# GSTO2 – Glutathione S-transferase omega-2, Homo sapiens

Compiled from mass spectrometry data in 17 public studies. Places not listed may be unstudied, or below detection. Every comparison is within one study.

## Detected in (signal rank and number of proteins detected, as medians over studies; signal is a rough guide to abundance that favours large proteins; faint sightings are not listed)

  sperm: rank 180 of 3300 (8 studies, middle half 140 to 530)
  semen: rank 880 of 1800 (1 study)
  testis: rank 3500 of 5700 (1 study)
  Huh7 cells: rank 4700 of 7200 (1 study)
  HCT116 cells: rank 5400 of 8700 (3 studies, 4700 to 6700)

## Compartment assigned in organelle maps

  cytosol: NCI-H2009 cells

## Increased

  SW620 vs SW480 cells, in human SW620 colorectal adenocarcinoma cells vs human SW480 colorectal adenocarcinoma cells: 1.3x (n=3)

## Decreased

  leukocyte adhesion deficiency vs healthy, in purified blood neutrophil granulocytes from humans: 2x (n=3)
  covalent PIN1 inhibitor CL41 vs DMSO, in cultured human cells: 1.3x (n=2)
  CB039 (24 h) vs DMSO, in human HCT-116 colon cancer cells: 1.5x (n=4)